## GLYMA_05G152000 – Adenosylhomocysteinase in Glycine max

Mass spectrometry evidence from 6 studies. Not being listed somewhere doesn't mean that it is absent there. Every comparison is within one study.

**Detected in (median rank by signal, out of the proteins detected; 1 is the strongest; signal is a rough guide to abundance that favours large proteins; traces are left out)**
  radicle — no. 240 of 3100 (1 study)
  leaf — no. 300 of 1800 (3 studies, 98 to 690)
  tofu — no. 260 of 1300 (1 study)
  root — no. 570 of 5500 (1 study)
  tempeh (microbial community with Glycine max) — no. 280 of 1100 (1 study)
  leaf (Glycine max with Tetranychus urticae) — no. 340 of 840 (1 study)
  miso (microbial community with Glycine max) — no. 440 of 1200 (1 study)

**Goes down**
  low phosphate vs high phosphate [first trifoliate leaves of soybean (Williams 82) seedlings grown hydroponically]: 1.8× (n=3)
  Tetranychus urticae infestation (21 days) vs not infested [leaves of soybean plants (Glycine max)]: quantified only in control 21 days (n=3)